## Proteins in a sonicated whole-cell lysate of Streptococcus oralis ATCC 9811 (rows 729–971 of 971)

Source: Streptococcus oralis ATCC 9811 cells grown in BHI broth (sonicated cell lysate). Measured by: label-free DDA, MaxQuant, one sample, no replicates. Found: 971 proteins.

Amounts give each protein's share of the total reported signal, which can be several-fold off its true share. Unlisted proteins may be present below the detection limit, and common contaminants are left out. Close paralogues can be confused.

Gene name	Protein name	Share (ppm)
HMPREF1125_0476	NOL1/NOP2/sun family protein	36
ruvB	Holliday junction branch migration complex subunit RuvB	36
HMPREF1125_1436	Response regulator receiver domain protein	36
recN	DNA repair protein RecN	35
HMPREF1125_0704	Cof-like hydrolase	35
yeaZ	tRNA threonylcarbamoyl adenosine modification protein YeaZ	35
HMPREF1125_0413	ATP-grasp domain protein	35
HMPREF1125_0098	LysM domain protein	35
HMPREF1125_1774	PIN like domain-containing protein	34
ribF	Riboflavin biosynthesis protein	34
HMPREF1125_0346	Triacylglycerol lipase	34
HMPREF1125_0045	NMT1/THI5-like protein	33
folD	Bifunctional protein FolD	33
HMPREF1125_0935	ABC transporter, ATP-binding protein	33
nusB	Transcription antitermination protein NusB	32
murI	Glutamate racemase	32
HMPREF1125_0250	RNA methyltransferase, TrmH family	32
HMPREF1125_0022	MarR family protein	32
cutC	PF03932 family protein CutC	31
rsgA	Small ribosomal subunit biogenesis GTPase RsgA	31
trmB	tRNA (guanine-N(7)-)-methyltransferase	31
rimP	Ribosome maturation factor RimP	31
HMPREF1125_0864	PTS system lactose-specific EIICB component	31
HMPREF1125_0171	Polysaccharide biosynthesis protein	31
HMPREF1125_0145	UPF0340 protein HMPREF1125_0145	31
dinG	3-5 exonuclease DinG	31
miaA	tRNA dimethylallyltransferase	31
HMPREF1125_0656	O-acetylhomoserine aminocarboxypropyltransferase/cysteine synthase	30
proB	Glutamate 5-kinase	30
HMPREF1125_1622	Beta-N-acetylglucosaminidase	30
pgsA	CDP-diacylglycerol--glycerol-3-phosphate 3-phosphatidyltransferase	30
HMPREF1125_0874	Phosphoenolpyruvate-dependent sugar PTS family porter, EIIA 2	30
HMPREF1125_1747	Putative membrane protein	30
HMPREF1125_1248	Acetyl xylan esterase	30
HMPREF1125_0234	Amino acid permease	29
HMPREF1125_1553	Methyltransferase domain protein	29
sdaAA	L-serine dehydratase	29
tdk	Thymidine kinase	29
def_1	Peptide deformylase	28
HMPREF1125_0521	Chlorohydrolase	28
dnaG	DNA primase	28
truB	tRNA pseudouridine synthase B	28
HMPREF1125_1978	Epoxyqueuosine reductase QueH	28
HMPREF1125_1677	ABC transporter, ATP-binding protein	27
HMPREF1125_0588	PF06265 family protein	27
HMPREF1125_1979	Epoxyqueuosine reductase QueH	27
mraY	Phospho-N-acetylmuramoyl-pentapeptide-transferase	27
HMPREF1125_1533	Type III restriction enzyme, res subunit	27
pheA	Prephenate dehydratase	26
HMPREF1125_0198	MORN repeat protein	26
HMPREF1125_0872	PTS system sugar-specific permease protein	26
cca	CCA-adding enzyme	26
HMPREF1125_1594	Carboxymuconolactone decarboxylase family protein	26
HMPREF1125_1498	Response regulator receiver domain protein	26
HMPREF1125_0800	Saccharopine dehydrogenase	26
rnhC	Ribonuclease HIII	25
HMPREF1125_1674	Response regulator receiver domain protein	25
HMPREF1125_0167	Putative C-S lyase	25
HMPREF1125_0347	Uncharacterized protein	25
pstS	Phosphate-binding protein	25
tehB	Tellurite resistance protein TehB	24
lacG	6-phospho-beta-galactosidase	24
nadK	NAD kinase	24
budA	Alpha-acetolactate decarboxylase	24
HMPREF1125_0246	Putative diaminopimelate decarboxylase	24
HMPREF1125_1761	Phosphoribosylformylglycinamidine synthase	24
HMPREF1125_1366	NUDIX domain protein	23
HMPREF1125_0733	RelA/SpoT domain protein	23
trmR	tRNA 5-hydroxyuridine methyltransferase	23
HMPREF1125_1122	Peptidase M16 inactive domain protein	23
cobB	NAD-dependent protein deacetylase	23
HMPREF1125_1872	DNA-binding helix-turn-helix protein	23
galK	Galactokinase	23
HMPREF1125_1038	Oxidoreductase, NAD-binding domain protein	23
alr	Alanine racemase	22
HMPREF1125_1282	Ribosomal RNA small subunit methyltransferase E	22
tpx	Thiol peroxidase	22
HMPREF1125_0219	Cof-like hydrolase	22
holA	DNA polymerase III, delta subunit	22
pdxT	Pyridoxal 5-phosphate synthase subunit PdxT	22
uvrC	UvrABC system protein C	22
HMPREF1125_0455	Uncharacterized protein	22
HMPREF1125_1722	CD20-like family protein	21
HMPREF1125_0191	Penicillin-binding protein, 1A family	21
HMPREF1125_1080	Putative agglutinin receptor	21
HMPREF1125_1894	Putative adenylate-forming enzyme	21
HMPREF1125_0411	Putative esterase	21
HMPREF1125_2042	CBS domain protein	21
lgt	Phosphatidylglycerol--prolipoprotein diacylglyceryl transferase	21
HMPREF1125_0083	PF12010 domain protein	21
HMPREF1125_0178	Methyltransferase domain protein	21
whiA	Probable cell division protein WhiA	20
leuD	3-isopropylmalate dehydratase small subunit	20
HMPREF1125_1111	LytTr DNA-binding domain protein	20
cas9	CRISPR-associated endonuclease Cas9	20
coaD	Phosphopantetheine adenylyltransferase	20
HMPREF1125_1786	Sugar isomerase, AgaS family	20
mutM	Formamidopyrimidine-DNA glycosylase	20
holB	DNA polymerase III, delta subunit	20
coaB	Phosphopantothenate--cysteine ligase	19
ecfT	Energy-coupling factor transporter transmembrane protein EcfT	19
HMPREF1125_1370	Endonuclease/exonuclease/phosphatase family protein	19
HMPREF1125_0159	Amino acid permease	19
cls	Cardiolipin synthetase	19
HMPREF1125_1123	Peptidase, M16 family	19
queE	7-carboxy-7-deazaguanine synthase	19
HMPREF1125_0756	PF07997 family protein	19
HMPREF1125_0166	Bacterial SNF2 helicase associated	18
recD2	ATP-dependent RecD-like DNA helicase	18
HMPREF1125_0330	PF04816 family protein	18
coaA	Pantothenate kinase	18
HMPREF1125_1433	ABC transporter, ATP-binding protein	18
HMPREF1125_1286	NUDIX domain protein	18
HMPREF1125_1606	Sensor histidine kinase	18
HMPREF1125_1401	Copper transport repressor, CopY/TcrY family	18
purC	Phosphoribosylaminoimidazole-succinocarboxamide synthase	18
HMPREF1125_0331	GTP cyclohydrolase 1 type 2 homolog	18
HMPREF1125_1272	MarR family protein	18
HMPREF1125_0423	ABC transporter, ATP-binding protein	18
HMPREF1125_0894	ABC transporter, ATP-binding protein	17
rplU	50S ribosomal protein L21	17
rumA_2	23S rRNA (Uracil-5-)-methyltransferase RumA	17
HMPREF1125_2056	Uncharacterized protein	17
HMPREF1125_0199	Low molecular weight phosphotyrosine protein phosphatase	17
HMPREF1125_1381	Branched-chain amino acid ABC transporter	17
HMPREF1125_1331	ABC transporter, ATP-binding protein	17
HMPREF1125_0354	EDD domain protein, DegV family	17
HMPREF1125_1139	N-6 DNA Methylase	17
ilvN	Acetolactate synthase small subunit	16
HMPREF1125_0666	Polyprenyl synthetase	16
HMPREF1125_1188	Cytidine and deoxycytidylate deaminase zinc-binding region	16
HMPREF1125_1838	PF10035 family protein	16
sstT	Serine/threonine transporter SstT	16
HMPREF1125_0454	MraW methylase-like family protein	16
HMPREF1125_1815	Gram-positive signal peptide protein, YSIRK family	16
HMPREF1125_1076	AAA-like domain protein	16
HMPREF1125_0271	PAP2 family protein	16
HMPREF1125_0311	WXG superfamily LXG domain protein	16
HMPREF1125_0297	Pyridoxal phosphate homeostasis protein	16
HMPREF1125_1126	ABC transporter, ATP-binding protein	16
trpE	Anthranilate synthase component 1	16
folC_1	Bifunctional protein FolC	16
HMPREF1125_1511	PucR C-terminal helix-turn-helix domain protein	15
priA	Primosomal protein N	15
HMPREF1125_0641	Cysteine desulfurase	15
HMPREF1125_1730	tRNA threonylcarbamoyladenosine biosynthesis protein TsaE	15
HMPREF1125_1542	PF06738 family protein	15
HMPREF1125_1773	Aspartate racemase	15
HMPREF1125_0617	Ribosomal protein L11 methyltransferase-like protein	15
HMPREF1125_0759	GyrI-like small molecule binding domain protein	15
HMPREF1125_1561	Transporter, small conductance mechanosensitive ion channel MscS domain protein	15
HMPREF1125_1455	Putative membrane protein	15
HMPREF1125_1965	ABC transporter, substrate-binding protein, family 3	14
mutX	Mutator MutT protein	14
HMPREF1125_1127	Energy-coupling factor transporter ATP-binding protein EcfA2	14
trhO	tRNA uridine(34) hydroxylase	14
HMPREF1125_1356	Cell cycle protein, FtsW/RodA/SpoVE family	14
HMPREF1125_1427	N-acetylmuramoyl-L-alanine amidase	14
HMPREF1125_0489	ABC transporter, permease protein	14
HMPREF1125_2031	Enterocin A immunity	13
HMPREF1125_1018	PhoH family protein	13
HMPREF1125_1689	PF06114 domain protein	13
purH	Bifunctional purine biosynthesis protein PurH	13
HMPREF1125_0242	Thiamine diphosphokinase	13
HMPREF1125_0518	ABC transporter transmembrane region	13
HMPREF1125_0089	PF13349 domain protein	13
HMPREF1125_1354	Haloacid dehalogenase-like hydrolase	12
HMPREF1125_1156	LysM domain protein	12
HMPREF1125_0981	Enoyl-(Acyl carrier protein) reductase	12
cvpA	Colicin V production protein	12
HMPREF1125_1237	SIS domain protein	12
HMPREF1125_1260	Nitroreductase family protein	12
HMPREF1125_1812	Phosphorylase family protein	12
pdp	Pyrimidine-nucleoside phosphorylase	12
HMPREF1125_1944	Acetyltransferase (GNAT) domain protein	11
HMPREF1125_1963	Uroporphyrinogen decarboxylase	11
HMPREF1125_0263	Putative oligopeptide ABC transporter, permease protein OppC	11
HMPREF1125_2003	Ribosomal protein L7Ae	11
HMPREF1125_1435	histidine kinase	11
HMPREF1125_0919	Acetyltransferase (GNAT) domain protein	11
cysE	Serine acetyltransferase	11
HMPREF1125_1477	Calcineurin-like phosphoesterase family protein	11
HMPREF1125_0325	ABC transporter, ATP-binding protein	11
cdd	Cytidine deaminase	10
HMPREF1125_2009	Bacterial ABC transporter protein EcsB domain protein	10
HMPREF1125_1942	LytTr DNA-binding domain protein	10
HMPREF1125_0973	ASCH domain protein	10
HMPREF1125_0215	HAD ATPase, P-type, family IC	10
HMPREF1125_1645	Cell envelope-related transcriptional attenuator domain-containing protein	9.9
recX	Regulatory protein RecX	9.9
HMPREF1125_0021	ABC transporter, ATP-binding protein	9.8
sun	16S rRNA (cytosine(967)-C(5))-methyltransferase	9.8
HMPREF1125_0268	Putative tRNA (cytidine(34)-2-O)-methyltransferase	9.6
HMPREF1125_1262	DnaD domain-containing protein	9.6
sdaAB	L-serine deaminase	9.4
HMPREF1125_0192	Pseudouridine synthase	9.3
HMPREF1125_0914	serine-type D-Ala-D-Ala carboxypeptidase	9.2
HMPREF1125_2022	Transcriptional regulator, PadR family	9.2
pnuC_1	Nicotinamide mononucleotide transporter PnuC	9.1
HMPREF1125_1320	Transcriptional regulator, TetR family	8.8
HMPREF1125_0893	ABC transporter, substrate-binding protein, family 3	8.5
aroK	Shikimate kinase	8.5
HMPREF1125_1213	Methyltransferase domain protein	8.3
HMPREF1125_0185	UDP-N-acetylglucosamine 2-epimerase	8.3
HMPREF1125_0866	PRD domain protein	8.3
HMPREF1125_0334	Glycosyltransferase, group 2 family protein	8.1
HMPREF1125_0460	Methyltransferase domain protein	7.9
HMPREF1125_0835	Lysozyme-like protein	7.8
HMPREF1125_0945	PF09002 domain protein	7.7
HMPREF1125_1499	PF11187 family protein	7.7
HMPREF1125_0453	Radical SAM protein, TIGR01212 family	7.5
purM	Phosphoribosylformylglycinamidine cyclo-ligase	7.2
queC	7-cyano-7-deazaguanine synthase	7
cpsB	Tyrosine-protein phosphatase	6.9
metA	Homoserine O-acetyltransferase	6.9
HMPREF1125_1817	histidine kinase	6.9
HMPREF1125_0636	GAF domain protein	6.8
HMPREF1125_1318	Periplasmic-binding protein-like domain protein	6.7
mntH	Divalent metal cation transporter MntH	6.5
HMPREF1125_1563	PF06081 family protein	6.2
HMPREF1125_1140	Ribosomal protein L11 methyltransferase-like protein	6.1
HMPREF1125_0695	Type II restriction endonuclease DpnI	6.1
HMPREF1125_1968	ABC transporter, ATP-binding protein	6
HMPREF1125_0717	3H domain protein	5.9
thiD	Phosphomethylpyrimidine kinase	5.6
HMPREF1125_1114	Transcriptional regulator, TetR family	5.6
HMPREF1125_0484	Transcriptional regulator, GntR family	5.1
HMPREF1125_0578	EXLDI protein	5
HMPREF1125_1697	AAA-like domain protein	5
HMPREF1125_0147	Response regulator receiver domain protein	4.9
HMPREF1125_1359	Haloacid dehalogenase-like hydrolase	4.6
HMPREF1125_1209	Transglycosylase	4
HMPREF1125_1675	histidine kinase	3.9
HMPREF1125_0087	PF14132 domain protein	3.8
HMPREF1125_1560	CorA-like protein	3.5
rlmH	Ribosomal RNA large subunit methyltransferase H	3.2
HMPREF1125_0471	TIGR01906 family protein	3.1
recG	ATP-dependent DNA helicase RecG	3
HMPREF1125_1779	Gram-positive signal peptide protein, YSIRK family	2.6
prmC	Release factor glutamine methyltransferase	2.5
HMPREF1125_0456	Transporter, CPA2 family	2.2
HMPREF1125_0318	Putative lipoprotein	1.7
HMPREF1125_0095	NLI interacting factor-like phosphatase	1.2